Proteome changes in human HEK293T cells given ten-fold excess cysteine

HEK293T cells were grown for 24 h in medium with ten times the standard cysteine concentration and compared with cells in standard medium. Cysteine dioxygenase 1 (CDO1) removes surplus cysteine by oxidising it. CDO1 is degraded through the cullin-RING ligase substrate receptor LRRC58 when cysteine is scarce.

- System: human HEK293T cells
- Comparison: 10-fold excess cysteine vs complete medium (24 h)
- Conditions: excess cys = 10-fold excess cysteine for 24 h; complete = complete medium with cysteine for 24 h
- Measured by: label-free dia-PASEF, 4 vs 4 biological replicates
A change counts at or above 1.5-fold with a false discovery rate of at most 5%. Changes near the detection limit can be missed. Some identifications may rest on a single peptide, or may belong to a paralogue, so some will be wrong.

Of 5660 proteins tested, 60 were higher and 83 lower in “excess cys” than in “complete”.

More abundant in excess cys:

| gene | name | fold change | same direction in |
| --- | --- | --- | --- |
| CDO1 | Cysteine dioxygenase type 1 | 7.1-fold | 4/4 |
| H1-2 | Histone H1.2 | 6.4-fold | 4/4 |
| ALAS1 | 5-aminolevulinate synthase, non-specific, mitochondrial | 5.3-fold | 4/4 |
| AMD1 | S-adenosylmethionine decarboxylase proenzyme | 3.8-fold | 4/4 |
| GPX1 | Glutathione peroxidase 1 | 3.4-fold | 4/4 |
| XBP1 | X-box-binding protein 1 | 3.3-fold | 4/4 |
| MALSU1 | Mitochondrial assembly of ribosomal large subunit protein 1 | 2.5-fold | 4/4 |
| ATF4 | Cyclic AMP-dependent transcription factor ATF-4 | 2.4-fold | 4/4 |
| DMAC2 | Distal membrane-arm assembly complex protein 2 | 2.3-fold | 3/3 |
| SLC31A1 | High affinity copper uptake protein 1 | 2.3-fold | 4/4 |
| KDM4A | Lysine-specific demethylase 4A | 2.1-fold | 4/4 |
| MAPK1IP1L | MAPK-interacting and spindle-stabilizing protein-like | 2.1-fold | 3/3 |
| GLRX2 | Glutaredoxin-2, mitochondrial | 2-fold | 4/4 |
| PANK4 | 4'-phosphopantetheine phosphatase | 1.9-fold | 4/4 |
| TXNRD1 | Thioredoxin reductase 1, cytoplasmic | 1.9-fold | 4/4 |
| CHMP4C | Charged multivesicular body protein 4c | 1.9-fold | 4/4 |
| SESN2 | Sestrin-2 | 1.9-fold | 4/4 |
| ERCC2 | General transcription and DNA repair factor IIH helicase subunit XPD | 1.9-fold | 4/4 |
| NBPF10/NBPF20/NBPF9/… | NBPF family member NBPF10 | 1.8-fold | 4/4 |
| OGT | UDP-N-acetylglucosamine--peptide N-acetylglucosaminyltransferase 110 kDa subunit | 1.8-fold | 4/4 |
| PSPH | Phosphoserine phosphatase | 1.8-fold | 4/4 |
| LXN | Latexin | 1.8-fold | 4/4 |
| FBXO2 | F-box only protein 2 | 1.8-fold | 4/4 |
| GCLC | Glutamate--cysteine ligase catalytic subunit | 1.7-fold | 4/4 |
| PUDP | Pseudouridine-5'-phosphatase | 1.7-fold | 4/4 |
| MAF1 | Repressor of RNA polymerase III transcription MAF1 homolog | 1.7-fold | 4/4 |
| RABGGTA | Geranylgeranyl transferase type-2 subunit alpha | 1.7-fold | 4/4 |
| MAP1LC3B2/MAP1LC3B | Microtubule-associated protein 1 light chain 3 beta 2 | 1.7-fold | 4/4 |
| ATP1A3 | Sodium/potassium-transporting ATPase subunit alpha-3 | 1.7-fold | 4/4 |
| CLPB | Mitochondrial disaggregase | 1.7-fold | 4/4 |
| PM20D2 | Xaa-Arg dipeptidase | 1.7-fold | 4/4 |
| MAT2A | S-adenosylmethionine synthase isoform type-2 | 1.7-fold | 4/4 |
| NEBL | Nebulette | 1.7-fold | 4/4 |
| ASS1 | Argininosuccinate synthase | 1.7-fold | 4/4 |
| PTP4A1 | Protein tyrosine phosphatase type IVA 1 | 1.6-fold | 4/4 |
| RBBP9 | Serine hydrolase RBBP9 | 1.6-fold | 4/4 |
| CRABP2 | Cellular retinoic acid-binding protein 2 | 1.6-fold | 4/4 |
| CA8 | Carbonic anhydrase-related protein | 1.6-fold | 4/4 |
| ZBED3 | Zinc finger BED domain-containing protein 3 | 1.6-fold | 4/4 |
| BCAT1 | Branched-chain-amino-acid aminotransferase, cytosolic | 1.6-fold | 4/4 |
| GCA | Grancalcin | 1.6-fold | 4/4 |
| PITPNA | Phosphatidylinositol transfer protein alpha isoform | 1.6-fold | 4/4 |
| RSU1 | Ras suppressor protein 1 | 1.6-fold | 4/4 |
| TYMS | Thymidylate synthase | 1.6-fold | 4/4 |
| RIMOC1 | RAB7A-interacting MON1-CCZ1 complex subunit 1 | 1.6-fold | 4/4 |
| TUBA1A | Tubulin alpha-1A chain | 1.6-fold | 4/4 |
| TDP2 | Tyrosyl-DNA phosphodiesterase 2 | 1.6-fold | 4/4 |
| CUL5 | Cullin-5 | 1.6-fold | 4/4 |
| NUDT4 | Diphosphoinositol polyphosphate phosphohydrolase 2 | 1.6-fold | 4/4 |
| HAS1 | Hyaluronan synthase 1 | 1.6-fold | 3/3 |
| TWF1 | Twinfilin-1 | 1.6-fold | 4/4 |
| AK6 | Adenylate kinase isoenzyme 6 | 1.5-fold | 4/4 |
| RNF181 | E3 ubiquitin-protein ligase RNF181 | 1.5-fold | 4/4 |
| PPT2 | Lysosomal thioesterase PPT2 | 1.5-fold | 4/4 |
| LRWD1 | Leucine-rich repeat and WD repeat-containing protein 1 | 1.5-fold | 4/4 |
| TSC22D3 | TSC22 domain family protein 3 | 1.5-fold | 4/4 |
| SAMHD1 | Deoxynucleoside triphosphate triphosphohydrolase SAMHD1 | 1.5-fold | 4/4 |
| ARL2BP | ADP-ribosylation factor-like protein 2-binding protein | 1.5-fold | 4/4 |
| PDCD2L | Programmed cell death protein 2-like | 1.5-fold | 4/4 |
| GSR | Glutathione reductase, mitochondrial | 1.5-fold | 4/4 |

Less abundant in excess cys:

| gene name | protein | fold change | same direction in |
| --- | --- | --- | --- |
| NDUFA4 | Cytochrome c oxidase subunit NDUFA4 | 6.9-fold | 4/4 |
| COX19 | Cytochrome c oxidase assembly protein COX19 | 4.7-fold | 4/4 |
| GYG1 | Glycogenin-1 | 4.5-fold | 4/4 |
| TESMIN | Tesmin | 2.9-fold | 4/4 |
| CHCHD5 | Coiled-coil-helix-coiled-coil-helix domain-containing protein 5 | 2.8-fold | 4/4 |
| CDKN2D | Cyclin-dependent kinase 4 inhibitor D | 2.8-fold | 4/4 |
| BBLN | Bublin coiled-coil protein | 2.7-fold | 4/4 |
| MRFAP1 | MORF4 family-associated protein 1 | 2.6-fold | 4/4 |
| CRIPT | Cysteine-rich PDZ-binding protein | 2.6-fold | 4/4 |
| COQ8A | Atypical kinase COQ8A, mitochondrial | 2.4-fold | 4/4 |
| SETD5 | Histone-lysine N-methyltransferase SETD5 | 2.3-fold | 3/3 |
| TPRN | Taperin | 2.3-fold | 4/4 |
| CYP51A1 | Lanosterol 14-alpha demethylase | 2.3-fold | 4/4 |
| COX6B1 | Cytochrome c oxidase subunit 6B1 | 2.2-fold | 4/4 |
| PCLAF | PCNA-associated factor | 2.2-fold | 4/4 |
| POMP | Proteasome maturation protein | 2.2-fold | 4/4 |
| COX7A2 | Cytochrome c oxidase subunit 7A2, mitochondrial | 2.1-fold | 4/4 |
| C4orf46 | Renal cancer differentiation gene 1 protein | 2.1-fold | 4/4 |
| TWSG1 | Twisted gastrulation protein homolog 1 | 2.1-fold | 4/4 |
| PCSK1N | ProSAAS | 2-fold | 4/4 |
| IFNGR1 | Interferon gamma receptor 1 | 2-fold | 4/4 |
| FOXP2 | Forkhead box protein P2 | 2-fold | 2/2 |
| IL17RA | Interleukin-17 receptor A | 2-fold | 4/4 |
| PTK7 | Inactive tyrosine-protein kinase 7 | 1.9-fold | 4/4 |
| BET1L | BET1-like protein | 1.9-fold | 4/4 |
| COA4 | Cytochrome c oxidase assembly factor 4 homolog, mitochondrial | 1.9-fold | 4/4 |
| SCD | Stearoyl-CoA desaturase | 1.9-fold | 4/4 |
| TSPYL1 | Testis-specific Y-encoded-like protein 1 | 1.9-fold | 4/4 |
| COL4A2 | Collagen alpha-2(IV) chain | 1.9-fold | 4/4 |
| TRIM44 | Tripartite motif-containing protein 44 | 1.9-fold | 4/4 |
| LAMC1 | Laminin subunit gamma-1 | 1.8-fold | 4/4 |
| ITM2B | Integral membrane protein 2B | 1.8-fold | 4/4 |
| GNG10 | Guanine nucleotide-binding protein G(I)/G(S)/G(O) subunit gamma-10 | 1.8-fold | 4/4 |
| GATA2 | Endothelial transcription factor GATA-2 | 1.8-fold | 4/4 |
| OXLD1 | Oxidoreductase-like domain-containing protein 1 | 1.8-fold | 4/4 |
| IQCJ-SCHIP1/SCHIP1 | IQCJ-SCHIP1 readthrough transcript protein | 1.8-fold | 4/4 |
| MFAP3 | Microfibril-associated glycoprotein 3 | 1.8-fold | 4/4 |
| PSRC1 | Proline/serine-rich coiled-coil protein 1 | 1.8-fold | 4/4 |
| UBR7 | Putative E3 ubiquitin-protein ligase UBR7 | 1.8-fold | 4/4 |
| GPRIN1 | G protein-regulated inducer of neurite outgrowth 1 | 1.7-fold | 4/4 |
| BCL2L12 | Bcl-2-like protein 12 | 1.7-fold | 4/4 |
| CTNNBIP1 | Beta-catenin-interacting protein 1 | 1.7-fold | 4/4 |
| CD320 | CD320 antigen | 1.7-fold | 4/4 |
| SPA17 | Sperm surface protein Sp17 | 1.7-fold | 4/4 |
| CBFA2T2 | Protein CBFA2T2 | 1.7-fold | 4/4 |
| SVBP | Small vasohibin-binding protein | 1.7-fold | 4/4 |
| BAHD1 | Bromo adjacent homology domain-containing 1 protein | 1.7-fold | 4/4 |
| RBIS | Ribosomal biogenesis factor | 1.7-fold | 4/4 |
| GM2A | Ganglioside GM2 activator | 1.7-fold | 4/4 |
| TRIAP1 | TP53-regulated inhibitor of apoptosis 1 | 1.6-fold | 4/4 |
| RRN3 | RNA polymerase I-specific transcription initiation factor RRN3 | 1.6-fold | 4/4 |
| NUMBL | Numb-like protein | 1.6-fold | 4/4 |
| COA5 | Cytochrome c oxidase assembly factor 5 | 1.6-fold | 4/4 |
| CASP8AP2 | CASP8-associated protein 2 | 1.6-fold | 4/4 |
| CSPG5 | Chondroitin sulfate proteoglycan 5 | 1.6-fold | 4/4 |
| FKBP10 | Peptidyl-prolyl cis-trans isomerase FKBP10 | 1.6-fold | 4/4 |
| AURKB | Aurora kinase B | 1.6-fold | 4/4 |
| PODXL2 | Podocalyxin-like protein 2 | 1.6-fold | 4/4 |
| RNF187 | E3 ubiquitin-protein ligase RNF187 | 1.6-fold | 4/4 |
| COX17 | Cytochrome c oxidase copper chaperone | 1.6-fold | 4/4 |
| SERF2 | Small EDRK-rich factor 2 | 1.6-fold | 4/4 |
| KLF5 | Krueppel-like factor 5 | 1.6-fold | 4/4 |
| TCEAL9 | Transcription elongation factor A protein-like 9 | 1.6-fold | 4/4 |
| COL6A1 | Collagen alpha-1(VI) chain | 1.6-fold | 4/4 |
| HOXB6 | Homeobox protein Hox-B6 | 1.6-fold | 4/4 |
| CCDC32 | Coiled-coil domain-containing protein 32 | 1.6-fold | 4/4 |
| LTV1 | Protein LTV1 homolog | 1.6-fold | 4/4 |
| NBDY | Negative regulator of P-body association | 1.6-fold | 4/4 |
| UBALD1 | UBA-like domain-containing protein 1 | 1.5-fold | 4/4 |
| MRPS18C | Small ribosomal subunit protein bS18m | 1.5-fold | 4/4 |
| GLRX5 | Glutaredoxin-related protein 5, mitochondrial | 1.5-fold | 4/4 |
| PRRC2B | Protein PRRC2B | 1.5-fold | 4/4 |
| ANAPC13 | Anaphase-promoting complex subunit 13 | 1.5-fold | 4/4 |
| LAMB1 | Laminin subunit beta-1 | 1.5-fold | 4/4 |
| NDUFS5 | NADH dehydrogenase [ubiquinone] iron-sulfur protein 5 | 1.5-fold | 4/4 |
| MSRB2 | Methionine-R-sulfoxide reductase B2, mitochondrial | 1.5-fold | 4/4 |
| MRC2 | C-type mannose receptor 2 | 1.5-fold | 4/4 |
| BOLA3 | BolA-like protein 3 | 1.5-fold | 4/4 |
| LBH | Protein LBH | 1.5-fold | 4/4 |
| FAM117B | Protein FAM117B | 1.5-fold | 4/4 |
| CDCA2 | Cell division cycle-associated protein 2 | 1.5-fold | 4/4 |
| NFU1 | NFU1 iron-sulfur cluster scaffold homolog, mitochondrial | 1.5-fold | 4/4 |

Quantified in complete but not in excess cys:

| symbol | protein | replicates detected |
| --- | --- | --- |
| TCEAL8 | Transcription elongation factor A protein-like 8 | 4/4 |

CDO1 shows the largest increase, alongside redox enzymes such as GPX1, TXNRD1, GLRX2 and the glutathione-synthesis enzyme GCLC. Cytochrome c oxidase subunits and assembly factors (NDUFA4, COX6B1, COX7A2, COX19, COA4) are lower with excess cysteine.